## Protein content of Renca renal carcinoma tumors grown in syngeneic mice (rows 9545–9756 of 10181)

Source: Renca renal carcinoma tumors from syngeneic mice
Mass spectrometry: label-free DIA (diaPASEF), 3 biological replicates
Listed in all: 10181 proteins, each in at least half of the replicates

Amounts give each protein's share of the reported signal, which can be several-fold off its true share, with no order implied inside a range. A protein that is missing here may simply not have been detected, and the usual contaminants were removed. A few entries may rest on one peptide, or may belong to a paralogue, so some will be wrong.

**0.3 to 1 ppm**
A4galt (Lactosylceramide 4-alpha-galactosyltransferase)
Abhd14a (Protein ABHD14A)
Abtb1 (Ankyrin repeat and BTB/POZ domain-containing protein 1)
Adam19 (Disintegrin and metalloproteinase domain-containing protein 19)
Adamts4 (A disintegrin and metalloproteinase with thrombospondin motifs 4)
Adamtsl1 (ADAMTS-like protein 1)
Adcy3 (Adenylate cyclase type 3)
Adgrl3 (Adhesion G protein-coupled receptor L3)
Ahsp (Alpha-hemoglobin-stabilizing protein)
Alyref2 (Aly/REF export factor 2)
Angel1 (Protein angel homolog 1)
Aox4 (Aldehyde oxidase 4)
Apba1 (Amyloid-beta A4 precursor protein-binding family A member 1)
Arl5b (ADP-ribosylation factor-like protein 5B)
Asb13 (Ankyrin repeat and SOCS box protein 13)
Atat1 (Alpha-tubulin N-acetyltransferase 1)
Atg16l2 (Protein Atg16l2)
Bcl3 (B-cell lymphoma 3 protein homolog)
Bcor (BCL-6 corepressor)
Brca2 (Breast cancer type 2 susceptibility protein homolog)
Btc (Probetacellulin)
Cacnb3 (Voltage-dependent L-type calcium channel subunit beta-3)
Camsap3 (Calmodulin-regulated spectrin-associated protein 3)
Card10 (Caspase recruitment domain-containing protein 10)
Catsperg2 (Cation channel sperm-associated auxiliary subunit gamma 2)
Cchcr1 (Coiled-coil alpha-helical rod protein 1)
Ccl7 (C-C motif chemokine 7)
Cd3e (T-cell surface glycoprotein CD3 epsilon chain)
Cdc25c (M-phase inducer phosphatase 3)
Cenpl (Centromere protein L)
Cep120 (Centrosomal protein of 120 kDa)
Cep78 (Centrosomal protein of 78 kDa)
Cep95 (Centrosomal protein of 95 kDa)
Chchd5 (Coiled-coil-helix-coiled-coil-helix domain-containing protein 5)
Chfr (E3 ubiquitin-protein ligase CHFR)
Chl1 (Neural cell adhesion molecule L1-like protein)
Clic3 (Chloride intracellular channel protein 3)
Cntnap2 (Contactin-associated protein-like 2)
Cpeb2 (Cytoplasmic polyadenylation element-binding protein 2)
Cpne7 (Copine-7)
Cracr2b (EF-hand calcium-binding domain-containing protein 4A)
Crb3 (Protein crumbs homolog 3)
Crppa (D-ribitol-5-phosphate cytidylyltransferase)
Crym (Ketimine reductase mu-crystallin)
Csf1 (Macrophage colony-stimulating factor 1)
Cys1 (Cystin-1)
Dchs1 (Protocadherin-16)
Dcp1b (mRNA-decapping enzyme 1B)
Def8 (Differentially expressed in FDCP 8)
Dnajc22 (DnaJ homolog subfamily C member 22)
Dsc2 (Desmocollin-2)
Dync2h1 (Cytoplasmic dynein 2 heavy chain 1)
Dzip3 (E3 ubiquitin-protein ligase DZIP3)
E4f1 (Transcription factor E4F1)
E9Q0B3 (Uncharacterized membrane protein C3orf80 homolog)
Ednrb (Endothelin receptor type B)
Egr2 (E3 SUMO-protein ligase EGR2)
Emp1 (Epithelial membrane protein 1)
Enc1 (Ectoderm-neural cortex protein 1)
Epcam (Epithelial cell adhesion molecule)
Erbb3 (Receptor tyrosine-protein kinase erbB-3)
Esrra (Steroid hormone receptor ERR1)
Faap20 (Fanconi anemia core complex-associated protein 20)
Fas (Tumor necrosis factor receptor superfamily member 6)
Fbxo46 (F-box only protein 46)
Fhod3 (FH1/FH2 domain-containing protein 3)
Fosl1 (Fos-related antigen 1)
Foxo3 (Forkhead box protein O3)
Fv1 (Friend virus susceptibility protein 1)
Gask1b (Golgi-associated kinase 1B)
Gcnt2 (N-acetyllactosaminide beta-1,6-N-acetylglucosaminyl-transferase)
Gdpd5 (Glycerophosphodiester phosphodiesterase domain-containing protein 5)
Gpbp1l1 (Vasculin-like protein 1)
Gstcd (Glutathione S-transferase C-terminal domain-containing protein)
Gstm7 (Glutathione S-transferase Mu 7)
Hdgfl3 (Hepatoma-derived growth factor-related protein 3)
Homer1 (Homer protein homolog 1)
Hoxa11 (Homeobox protein Hox-A11)
Htra3 (Serine protease HTRA3)
Hyal1 (Hyaluronidase-1)
Ift88 (Intraflagellar transport protein 88 homolog)
Igfbp4 (Insulin-like growth factor-binding protein 4)
Igfbp6 (Insulin-like growth factor-binding protein 6)
Irag1 (Inositol 1,4,5-triphosphate receptor associated 1)
Itgae (Integrin alpha-E)
Jag1 (Protein jagged-1)
Jph2 (Junctophilin-2)
Kctd3 (BTB/POZ domain-containing protein KCTD3)
Kdm6b (Lysine-specific demethylase 6B)
Klhl2 (Kelch-like protein 2)
Klhl36 (Kelch-like protein 36)
Klhl6 (Kelch-like protein 6)
Lbh (Protein LBH)
Ldb3 (LIM domain-binding protein 3)
Lgals12 (Galectin-12)
Lins1 (Protein Lines homolog 1)
Loxl2 (Lysyl oxidase homolog 2)
Lynx1 (Ly-6/neurotoxin-like protein 1)
Lyz1 (Lysozyme C-1)
Mapkapk5 (MAP kinase-activated protein kinase 5)
Mapkbp1 (Mitogen-activated protein kinase-binding protein 1)
Mat1a (S-adenosylmethionine synthase isoform type-1)
Matn2 (Matrilin-2)
Mettl4 (N(6)-adenine-specific methyltransferase METTL4)
Mga (MAX gene-associated protein)
Mid1 (E3 ubiquitin-protein ligase Midline-1)
Mlph (Melanophilin)
Mmel1 (Membrane metallo-endopeptidase-like 1)
Mrgpre (Mas-related G-protein coupled receptor member E)
Mrgprf (Mas-related G-protein coupled receptor member F)
Msl3 (MSL complex subunit 3)
Mtus1 (Microtubule-associated tumor suppressor 1 homolog)
Mynn (Myoneurin)
Naa60 (N-alpha-acetyltransferase 60)
Nefl (Neurofilament light polypeptide)
Nfkbid (NF-kappa-B inhibitor delta)
Nipa1 (Magnesium transporter NIPA1)
Nlrp1b (NACHT, LRR and PYD domains-containing protein 1b allele 2)
Nos1 (Nitric oxide synthase 1)
Notch4 (Neurogenic locus notch homolog protein 4)
Notum (Palmitoleoyl-protein carboxylesterase NOTUM)
Nprl2 (GATOR1 complex protein NPRL2)
Nrros (Transforming growth factor beta activator LRRC33)
Ntn1 (Netrin-1)
Odc1 (Ornithine decarboxylase)
Odf2 (Outer dense fiber protein 2)
Papln (Papilin)
Paqr7 (Membrane progestin receptor alpha)
Pax5 (Paired box protein Pax-5)
Pced1b (PC-esterase domain-containing protein 1B)
Pcsk5 (Proprotein convertase subtilisin/kexin type 5)
Pdgfra (Platelet-derived growth factor receptor alpha)
Pja1 (E3 ubiquitin-protein ligase Praja-1)
Pla2g12a (Group XIIA secretory phospholipase A2)
Plcb2 (1-phosphatidylinositol 4,5-bisphosphate phosphodiesterase beta-2)
Plekhg2 (Pleckstrin homology domain-containing family G member 2)
Poc5 (Centrosomal protein POC5)
Polh (DNA polymerase eta)
Polm (DNA-directed DNA/RNA polymerase mu)
Ppm1l (Protein phosphatase 1L)
Ppp1r16a (Protein phosphatase 1 regulatory subunit 16A)
Ppp3cc (Serine/threonine-protein phosphatase 2B catalytic subunit gamma isoform)
Prdm5 (PR domain zinc finger protein 5)
Prnd (Prion-like protein doppel)
Ptpn22 (Tyrosine-protein phosphatase non-receptor type 22)
Pwwp2a (PWWP domain-containing protein 2A)
Pyurf (Protein preY, mitochondrial)
Q8VCE4 (Uncharacterized protein C9orf40 homolog)
Rapgef3 (Rap guanine nucleotide exchange factor 3)
Reps2 (RalBP1-associated Eps domain-containing protein 2)
Rfxap (Regulatory factor X-associated protein)
Rgcc (Regulator of cell cycle RGCC)
Rgn (Regucalcin)
Rnf19a (E3 ubiquitin-protein ligase RNF19A)
Rnf19b (E3 ubiquitin-protein ligase RNF19B)
Rnf4 (E3 ubiquitin-protein ligase RNF4)
Rpain (RPA-interacting protein)
Rpusd1 (RNA pseudouridylate synthase domain-containing protein 1)
Rundc1 (RUN domain-containing protein 1)
Rxrg (Retinoic acid receptor RXR-gamma)
Sapcd2 (Suppressor APC domain-containing protein 2)
Sbspon (Somatomedin-B and thrombospondin type-1 domain-containing protein)
Scmh1 (Polycomb protein SCMH1)
Scoc (Short coiled-coil protein)
Sdk1 (Protein sidekick-1)
Sema3e (Semaphorin-3E)
Shq1 (Protein SHQ1 homolog)
Skp2 (S-phase kinase-associated protein 2)
Slc11a1 (Natural resistance-associated macrophage protein 1)
Slc35g1 (Solute carrier family 35 member G1)
Slc36a4 (Neutral amino acid uniporter 4)
Slc4a10 (Sodium-driven chloride bicarbonate exchanger)
Slco2b1 (Solute carrier organic anion transporter family member 2B1)
Slco4c1 (Solute carrier organic anion transporter family member 4C1)
Smim11 (Small integral membrane protein 11)
Spire1 (Protein spire homolog 1)
Spire2 (Protein spire homolog 2)
Spred1 (Sprouty-related, EVH1 domain-containing protein 1)
St7l (Suppressor of tumorigenicity 7 protein-like)
Stil (SCL-interrupting locus protein homolog)
Suv39h2 (Histone-lysine N-methyltransferase SUV39H2)
Sync (Syncoilin)
Tasp1 (Threonine aspartase 1)
Tbc1d10c (Carabin)
Tbc1d12 (TBC1 domain family member 12)
Tbc1d9 (TBC1 domain family member 9)
Tfap2b (Transcription factor AP-2-beta)
Tle6 (Transducin-like enhancer protein 6)
Tlnrd1 (Talin rod domain-containing protein 1)
Tmem40 (Transmembrane protein 40)
Tnn (Tenascin-N)
Tnrc18 (Trinucleotide repeat-containing gene 18 protein)
Tpsb2 (Tryptase beta-2)
Trerf1 (Transcriptional-regulating factor 1)
Ttc39c (Tetratricopeptide repeat protein 39C)
Ttn (Titin)
Tusc1 (Tumor suppressor candidate gene 1 protein homolog)
Usp11 (Ubiquitin carboxyl-terminal hydrolase 11)
Usp37 (Ubiquitin carboxyl-terminal hydrolase 37)
Vnn3 (Vascular non-inflammatory molecule 3)
Wnt10a (Protein Wnt-10a)
Zc3h3 (Zinc finger CCCH domain-containing protein 3)
Zfp120 (Zinc finger protein 120)
Zfp646 (Zinc finger protein 646)
Zkscan3 (Zinc finger protein with KRAB and SCAN domains 3)
Zmat1 (Zinc finger matrin-type protein 1)
Zmym5 (Zinc finger MYM-type protein 5)
Znf112 (Zinc finger protein 112)
Znf182 (Zinc finger protein 182)
Znf654 (Zinc finger protein 654)
Znf691 (Zinc finger protein 691)
Znf827 (Zinc finger protein 827)